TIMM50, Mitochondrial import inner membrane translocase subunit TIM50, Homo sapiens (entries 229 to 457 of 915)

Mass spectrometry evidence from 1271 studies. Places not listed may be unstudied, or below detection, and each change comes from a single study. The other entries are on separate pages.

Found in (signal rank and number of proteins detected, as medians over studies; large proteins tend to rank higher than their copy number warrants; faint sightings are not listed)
  ME-1 cells [no. 1500 of 5800 (1 study)]
  telencephalic organoids [no. 1500 of 5900 (1 study)]
  U937 cells [no. 1400 of 5400 (6 studies, 950 to 1600)]
  fibroblasts (Homo sapiens with human cytomegalovirus) [no. 1600 of 6600 (1 study)]
  embryonic stem cells [no. 1600 of 7100 (6 studies, 870 to 3000)]
  WM-266-4 cells [no. 960 of 2500 (1 study)]
  granulosa cells [no. 1200 of 4000 (4 studies, 930 to 1600)]
  IGROV1 cells [no. 1400 of 5200 (1 study)]
  SK-HEP-1 cells [no. 1200 of 3600 (1 study)]
  entorhinal cortex [no. 1400 of 4800 (1 study)]
  H441 cells [no. 1700 of 7600 (3 studies, 1500 to 1800)]
  EOL-1 cells [no. 1500 of 5900 (1 study)]
  HEK293T cells (Homo sapiens with Human immunodeficiency virus 1) [no. 550 of 800 (1 study)]
  cultured adipocytes [no. 1500 of 6000 (1 study)]
  1BR3-hTERT cells [no. 1700 of 7400 (1 study)]
  SUM159PT cells [no. 1500 of 5500 (5 studies, 820 to 2000)]
  iPSC-derived cardiomyocytes [no. 1300 of 4600 (8 studies, middle half 1100 to 1600)]
  cerebral organoids [no. 1600 of 6100 (6 studies, 1100 to 2400)]
  interventricular septum [no. 1500 of 5400 (1 study)]
  gingival epithelial cells [no. 670 of 1100 (1 study)]
  JSQ-3 cells [no. 1100 of 3300 (1 study)]
  LN-229 cells [no. 1100 of 2900 (1 study)]
  jejunal mucosa [no. 1600 of 6400 (1 study)]
  Ramos cells [no. 1500 of 5400 (4 studies, 920 to 1800)]
  NLF cells [no. 1200 of 3600 (1 study)]
  LS174T cells [no. 1400 of 4700 (2 studies, 1200 to 1600)]
  SH-SY5Y cells [no. 1700 of 7100 (15 studies, middle half 1300 to 2400)]
  VL-17A cells [no. 1600 of 6100 (1 study)]
  T cells [no. 1200 of 3700 (7 studies, 1100 to 2500)]
  MDA-MB-415 cells [no. 1300 of 4000 (1 study)]
  soleus muscle [no. 1400 of 4700 (2 studies, 880 to 1900)]
  A549 cells (Homo sapiens with Simian adenovirus Y25 with Severe acute respiratory syndrome coronavirus 2) [no. 1600 of 6400 (1 study)]
  iPSC-derived myoblasts [no. 1500 of 5700 (1 study)]
  THP-1 cells (Homo sapiens with Semliki Forest virus) [no. 1400 of 4900 (1 study)]
  H4 neuroglioma cells [no. 1200 of 3500 (1 study)]
  kidney tubulointerstitium [no. 1700 of 6800 (1 study)]
  monocyte-derived macrophages [no. 1400 of 5000 (8 studies, middle half 1200 to 1600)]
  MOLM-13 cells [no. 1400 of 4800 (4 studies, 670 to 1500)]
  SUP-T1 cells [no. 1100 of 2700 (2 studies, 870 to 1200)]
  perirhinal cortex [no. 1400 of 4900 (1 study)]
  NCH82 cells [no. 1000 of 2600 (1 study)]
  KM12SM cells [no. 1700 of 6700 (1 study)]
  NBL-S cells [no. 1300 of 3900 (1 study)]
  SaOS-2 cells [no. 1700 of 7000 (1 study)]
  iPSC-derived astrocytes [no. 1700 of 6800 (4 studies, 800 to 2300)]
  trophoblast stem cells [no. 1500 of 5200 (2 studies, 1400 to 1500)]
  NB4 cells [no. 1600 of 6000 (1 study)]
  hTERT-BJ-5ta fibroblasts [no. 990 of 2300 (1 study)]
  CD4+ CAR-T cells [no. 1500 of 5100 (1 study)]
  LM3 cells [no. 1500 of 5300 (1 study)]
  CD4+ T cells [no. 1800 of 7700 (2 studies, 310 to 3300)]
  ChiPS4 cells [no. 1300 of 3900 (1 study)]
  prefrontal cortex [no. 1500 of 5000 (2 studies, 960 to 2000)]
  lung microvascular endothelial cells [no. 1400 of 4600 (1 study)]
  mammary xenograft tumor (Homo sapiens with Mus musculus) [no. 1900 of 8100 (1 study)]
  right atrium [no. 1500 of 5200 (2 studies, 1400 to 1600)]
  PC-3 and PC-3M cells [no. 1100 of 2600 (1 study)]
  CA1 region of hippocampus [no. 1500 of 5300 (1 study)]
  THP-1 cells [no. 1400 of 4400 (19 studies, middle half 1200 to 1800)]
  B-ALL cells [no. 890 of 1800 (1 study)]
  Caco-2 cells [no. 1400 of 4500 (5 studies, 760 to 2600)]
  brown adipocytes [no. 1200 of 3100 (1 study)]
  tumor pericytes [no. 1600 of 5600 (1 study)]
  skeletal muscle [no. 1200 of 3100 (8 studies, middle half 1200 to 1300)]
  RT-112 cells [no. 1100 of 2600 (1 study)]
  OCI-Ly1 cells [no. 1900 of 7900 (1 study)]
  T-ALL cells [no. 1500 of 4800 (2 studies, 600 to 2300)]
  HPDE cells [no. 1100 of 2500 (1 study)]
  Caki-2 cells [no. 1200 of 3300 (1 study)]
  SK-OV-3 cells [no. 1400 of 4400 (4 studies, 1200 to 2100)]
  KM12 cells [no. 1600 of 5500 (2 studies, 1300 to 1900)]
  ABC-1 cells [no. 1200 of 3300 (1 study)]
  KYSE-270 cells [no. 1900 of 8300 (1 study)]
  microglia [no. 1800 of 7200 (1 study)]
  Patu-T cells [no. 1100 of 2800 (1 study)]
  liver metastasis [no. 1800 of 7000 (1 study)]
  neural stem cells [no. 2000 of 8400 (2 studies, 1100 to 2900)]
  KM12C cells [no. 1800 of 6800 (1 study)]
  SKM-1 cells [no. 1700 of 6000 (1 study)]
  NCI-H2030 cells [no. 1600 of 5600 (2 studies, 1500 to 1800)]
  pancreatic stellate cells [no. 1400 of 4200 (1 study)]
  HepaRG cells [no. 1000 of 2200 (3 studies, 1000 to 1400)]
  cardiac organoids [no. 1600 of 5200 (2 studies, 1500 to 1600)]
  iPS cells [no. 1300 of 3800 (4 studies, 1200 to 1500)]
  tumor-associated macrophages [no. 1500 of 4700 (2 studies, 1400 to 1500)]
  LN-18 cells [no. 1000 of 2300 (1 study)]
  RERF-LC-KJ cells [no. 1200 of 3300 (1 study)]
  RKO cells [no. 1600 of 5200 (9 studies, middle half 1300 to 1900)]
  ovarian clear cell carcinoma cells [no. 1700 of 6100 (1 study)]
  NCI-H1650 cells [no. 1300 of 3300 (1 study)]
  OPM-2 cells [no. 2000 of 8100 (1 study)]
  SK-N-BE(2) cells [no. 1800 of 6600 (2 studies, 1100 to 2400)]
  triple-negative breast cancer cells [no. 1000 of 2300 (1 study)]
  adipocytes [no. 1300 of 3700 (2 studies, 1200 to 1500)]
  dermal fibroblasts [no. 1700 of 5700 (9 studies, middle half 1400 to 2500)]
  CD8+ T cells [no. 1100 of 2500 (2 studies, 990 to 1200)]
  rectal cancer [no. 1400 of 4000 (1 study)]
  N/TERT keratinocytes [no. 1500 of 4700 (1 study)]
  HCT-15 cells [no. 1700 of 5900 (2 studies, 1000 to 2400)]
  intestinal organoid monolayers (Homo sapiens with microbial community) [no. 1800 of 6300 (1 study)]
  LP-1 cells [no. 2000 of 8100 (1 study)]
  GSC456 glioblastoma stem cells [no. 1900 of 7000 (1 study)]
  HCT116 cells [no. 1600 of 5100 (34 studies, middle half 1400 to 1800)]
  metastatic tumor [no. 1000 of 2100 (1 study)]
  dermal lymphatic endothelial cells [no. 1500 of 4600 (1 study)]
  primary hepatocytes [no. 1600 of 5400 (2 studies, 1400 to 1900)]
  kidney organoids [no. 1500 of 4200 (1 study)]
  breast cell lines [no. 1100 of 2300 (1 study)]
  Calu-3 cells (Homo sapiens with Severe acute respiratory syndrome coronavirus 2) [no. 1900 of 7400 (4 studies, 1400 to 2200)]
  occipital cortex [no. 1400 of 3800 (1 study)]
  astrocytes (Homo sapiens with Human immunodeficiency virus 1 with Severe acute respiratory syndrome coronavirus 2) [no. 1700 of 5600 (1 study)]
  SIG-M5 cells [no. 1700 of 5800 (1 study)]
  iPSC-derived midbrain dopaminergic neurons [no. 1900 of 6800 (2 studies, 1500 to 2200)]
  MM.1S cells [no. 1700 of 5600 (8 studies, middle half 1300 to 2200)]
  left atrium [no. 1600 of 5300 (1 study)]
  placenta barrier model [no. 1900 of 7000 (1 study)]
  mobilized peripheral blood CD34+ cells [no. 2100 of 8300 (1 study)]
  oocytes [no. 990 of 1900 (1 study)]
  bone marrow plasma cells [no. 1600 of 4900 (2 studies, 1300 to 1900)]
  SNU-387 cells [no. 1800 of 6300 (2 studies, 1500 to 2100)]
  VM-Cub-1 cells [no. 1100 of 2400 (1 study)]
  MCF-7 cells [no. 1600 of 5000 (25 studies, middle half 1100 to 1900)]
  SeAx cells [no. 1300 of 3500 (1 study)]
  Hep3B2.1-7 cells [no. 1900 of 6600 (1 study)]
  A-498 cells [no. 1700 of 5300 (2 studies, 1400 to 1900)]
  sperm [no. 1400 of 3800 (6 studies, 650 to 2800)]
  pancreatic cancer cell lines [no. 1400 of 3500 (1 study)]
  pancreatic neuroendocrine neoplasm [no. 1900 of 7000 (1 study)]
  NT2-D1 cells [no. 1600 of 4800 (1 study)]
  22Rv1 cells [no. 1600 of 5100 (9 studies, middle half 1200 to 2400)]
  femoral artery [no. 1400 of 3600 (1 study)]
  SCC-25 cells [no. 1300 of 3300 (1 study)]
  urothelial tumoroids [no. 1400 of 3800 (1 study)]
  coronary artery endothelial cells [no. 1600 of 4700 (3 studies, 1600 to 1800)]
  AML cells [no. 1800 of 5800 (4 studies, 270 to 2200)]
  urothelial tumor cells [no. 1400 of 3700 (1 study)]
  RCC4 cells [no. 1900 of 6300 (1 study)]
  HSC-6 cells [no. 1300 of 3200 (1 study)]
  kidney [no. 1300 of 3200 (5 studies, 890 to 1600)]
  DLD-1 cells [no. 1500 of 4200 (8 studies, middle half 1400 to 1900)]
  NCM460 cells [no. 860 of 1300 (1 study)]
  RS4;11 cells [no. 1800 of 5800 (1 study)]
  SD-1 cells [no. 1800 of 5700 (1 study)]
  teratoma [no. 1400 of 3400 (1 study)]
  CaOV3 cells [no. 1700 of 5000 (1 study)]
  dermal microvascular endothelial cells [no. 1900 of 6700 (2 studies, 1800 to 2000)]
  KBM-7 cells [no. 2000 of 7500 (1 study)]
  limbal epithelial stem cells [no. 1500 of 4100 (1 study)]
  H226 cells [no. 1300 of 3100 (1 study)]
  CD34+ hematopoietic stem/progenitor cells [no. 2000 of 7000 (1 study)]
  OCI-AML3 cells [no. 1500 of 4300 (3 studies, 1000 to 1600)]
  SiHa cells (Homo sapiens with Human papillomavirus type 16) [no. 1500 of 3900 (1 study)]
  peripheral blood leukemia cells [no. 1800 of 5600 (3 studies, 1600 to 1800)]
  leukemic stem/progenitor cells [no. 2100 of 7800 (1 study)]
  AML blasts [no. 1800 of 5800 (2 studies, 1600 to 2000)]
  platelets [no. 1500 of 3800 (2 studies, 780 to 2100)]
  pericytes [no. 1900 of 6500 (1 study)]
  premotor cortex [no. 1400 of 3700 (1 study)]
  peripheral blood leukocytes [no. 1500 of 4100 (1 study)]
  PL45 cells [no. 1200 of 2500 (1 study)]
  OKF6/TERT1 cells [no. 1500 of 4100 (1 study)]
  HPB-ALL cells [no. 1400 of 3200 (1 study)]
  prostate tumor orthograft (Homo sapiens with Mus musculus) [no. 1300 of 3000 (1 study)]
  MEL202 R625G-DEG cells [no. 2100 of 7900 (1 study)]
  Caki-1 cells [no. 1300 of 2800 (2 studies, 1000 to 1500)]
  P12-ICHIKAWA cells [no. 1400 of 3300 (1 study)]
  MDA-MB-468 cells [no. 1800 of 5400 (4 studies, 1400 to 2200)]
  MOLT-4 cells [no. 1800 of 5600 (2 studies, 1600 to 2000)]
  ECRF24 cells [no. 1400 of 3300 (1 study)]
  astrocytes (Homo sapiens with Severe acute respiratory syndrome coronavirus 2) [no. 1800 of 5600 (1 study)]
  parietal cortex [no. 1500 of 3700 (1 study)]
  thoracic aorta [no. 2000 of 6800 (1 study)]
  CHLA-266 cells [no. 1300 of 2700 (1 study)]
  MDA-MB-231 cells [no. 1600 of 4200 (35 studies, middle half 1300 to 1900)]
  2-cell embryo [no. 1900 of 6100 (1 study)]
  peripheral blood AML blasts [no. 1800 of 5500 (1 study)]
  H9 embryonic stem cells [no. 1600 of 4600 (1 study)]
  cerebral cortex [no. 1800 of 5500 (4 studies, 1300 to 2400)]
  THP-1 macrophages [no. 1700 of 4800 (8 studies, middle half 1400 to 2100)]
  BT12 cells [no. 1200 of 2400 (1 study)]
  skeletal muscle fibers [no. 1200 of 2400 (5 studies, 1100 to 1600)]
  CD34+ bone marrow cells [no. 1600 of 4100 (1 study)]
  143B cells [no. 1600 of 4500 (1 study)]
  SK-N-SH cells [no. 1400 of 3300 (1 study)]
  SCC13 cells [no. 1600 of 4400 (1 study)]
  HFF-1 cells (Homo sapiens with Human betaherpesvirus 5) [no. 1800 of 5100 (1 study)]
  Ewing sarcoma xenograft tumors (Homo sapiens with Mus musculus) [no. 1800 of 5600 (1 study)]
  MKN cells [no. 1200 of 2200 (1 study)]
  BEAS-2B cells [no. 1800 of 5100 (2 studies, 1400 to 2200)]
  retinal pigment epithelium [no. 2100 of 7100 (1 study)]
  adipose-derived stem cells [no. 1400 of 3100 (1 study)]
  ALL-SIL cells [no. 1400 of 3300 (1 study)]
  umbilical vein endothelial cells [no. 1900 of 5600 (4 studies, 1100 to 2900)]
  NUGC cells [no. 1200 of 2200 (1 study)]
  SUIT-2.028 cells [no. 1000 of 1700 (1 study)]
  T47D cells [no. 1500 of 3800 (7 studies, 1100 to 1900)]
  ES-2 cells [no. 1700 of 4800 (1 study)]
  keratinocytes [no. 1600 of 4100 (6 studies, 1000 to 2400)]
  HFE145 cells [no. 1200 of 2400 (1 study)]
  neuroepithelial stem cells [no. 1400 of 3200 (1 study)]
  induced neurons [no. 1900 of 5900 (5 studies, 800 to 2300)]
  Huh7 cells (Homo sapiens with Severe acute respiratory syndrome coronavirus 2) [no. 1900 of 5900 (2 studies, 1100 to 2800)]
  2102Ep cells [no. 1400 of 3200 (1 study)]
  KARPAS-45 cells [no. 1500 of 3400 (1 study)]
  pancreatic duct-like organoids [no. 1800 of 5200 (2 studies, 1700 to 2000)]
  brain endothelial cells [no. 2400 of 8500 (1 study)]
  Caco-2 cells (Homo sapiens with Severe acute respiratory syndrome coronavirus 2) [no. 1800 of 5100 (4 studies, 1200 to 2200)]
  HPNE cells [no. 1800 of 4900 (1 study)]
  iPSC-derived microglia [no. 2100 of 6500 (3 studies, 970 to 2500)]
  A431/CCKBR cells [no. 1500 of 3500 (1 study)]
  substantia nigra [no. 1800 of 5000 (2 studies, 1500 to 2200)]
  lung adenocarcinoma cells [no. 2200 of 7100 (2 studies, 1500 to 2900)]
  TIG-3 cells [no. 2100 of 6700 (1 study)]
  AsPC-1 cells [no. 1700 of 4600 (2 studies, 1500 to 2000)]
  colon mucosa [no. 1700 of 4600 (2 studies, 1200 to 2300)]
  CCRF-CEM cells [no. 1600 of 3600 (1 study)]
  lung endothelial cells [no. 2400 of 8500 (1 study)]
  heart [no. 1400 of 2800 (5 studies, 920 to 1800)]
  frontal cortex [no. 1600 of 3900 (4 studies, 1300 to 3500)]
  skin organoid epidermis [no. 2200 of 7100 (1 study)]
  THP-1 cells (Homo sapiens with Mycobacterium marinum) [no. 1400 of 3100 (1 study)]
  brain microvascular endothelial cells [no. 1800 of 4900 (5 studies, 1700 to 2600)]
  LS1034 cells [no. 2300 of 7900 (1 study)]
  nasal epithelium ALI culture [no. 1700 of 4300 (1 study)]
  muscle-tendon tissue [no. 1400 of 3000 (1 study)]
  kidney cortex [no. 1800 of 4600 (2 studies, 1600 to 1900)]
  nasal epithelium ALI culture (Homo sapiens with Severe acute respiratory syndrome coronavirus 2) [no. 1700 of 4300 (1 study)]
  myocardium [no. 1400 of 2800 (1 study)]
  enteroids [no. 2100 of 6300 (1 study)]